## TG 18:2_18:2_18:2

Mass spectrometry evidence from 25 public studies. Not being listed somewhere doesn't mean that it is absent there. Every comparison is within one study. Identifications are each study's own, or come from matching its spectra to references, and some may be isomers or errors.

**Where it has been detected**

heart (Mus musculus) [3 studies]
blood plasma (Homo sapiens) [2 studies]
ear skin (Mus musculus) [2 studies]
blood plasma (Mus musculus) [2 studies]
blood serum (Mus musculus) [2 studies]
skeletal muscle (Danio rerio) [1 study]
latex (Hevea brasiliensis) [1 study]
latex (Hevea guianensis) [1 study]
latex (Hevea pauciflora) [1 study]
latex (Hevea spruceana) [1 study]
bone (Homo sapiens) [1 study]
superior frontal grey matter (Homo sapiens) [1 study]
superior frontal white matter (Homo sapiens) [1 study]
superior parietal grey matter (Homo sapiens) [1 study]
superior parietal white matter (Homo sapiens) [1 study]
MIA PaCa-2 cells (Homo sapiens) [1 study]
PANC-1 cells (Homo sapiens) [1 study]
brain (Mus musculus) [1 study]
brown adipose tissue (Mus musculus) [1 study]
feces (Mus musculus) [1 study]
white adipose tissue (Mus musculus) [1 study]
retina (Mus musculus) [1 study]
lung (Mus musculus) [1 study]
lung (Mus musculus with Mycobacterium tuberculosis) [1 study]
liver (Mus musculus) [1 study]
bone marrow myeloid cells (Mus musculus) [1 study]
bone marrow-derived macrophages (Mus musculus) [1 study]
blood serum (Rattus norvegicus) [1 study]
gastrocnemius muscle (Rattus norvegicus) [1 study]
heart (Rattus norvegicus) [1 study]
liver (Rattus norvegicus) [1 study]

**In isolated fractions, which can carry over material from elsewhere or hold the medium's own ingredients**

endothelial cells, extracellular vesicles (Mus musculus) [1 study]
heart, mitochondria (Mus musculus) [1 study]
blood plasma, lipoprotein fractions (Mus musculus) [1 study]

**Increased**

blood plasma of adult human donors | diabetic kidney disease vs healthy control | 1.7-fold (n=15)
bone marrow-derived macrophages from mice | LPS plus IFNγ vs untreated | 20-fold (n=4)

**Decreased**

blood plasma of adult male FVB/N mice | swim training (4 weeks) vs non-swimming | 1.8-fold (n=6)
plasma of wild male Mozambique tilapia | pansteatitis-affected vs healthy, in males | 1.6-fold (n=13)
serum of adult male C57BL/6 mice | high-fat diet vs chow diet, both with plain water | 1.6-fold (n=11)
serum of adult mice | whole-body Gclc knockout vs wild type, both tamoxifen-treated | 8.6-fold (n=4)
ear skin of mice at 10 weeks of age | Spade vs wild type at 10 weeks | 3.7-fold (n=3)
hearts (ventricles) of adult male FVB/N mice | severe transverse aortic constriction vs sham surgery | 1.8-fold (n=5)
lung of adult female BALB/c mice | 12 weeks after Mycobacterium tuberculosis infection vs uninfected | 2.2-fold (n=5)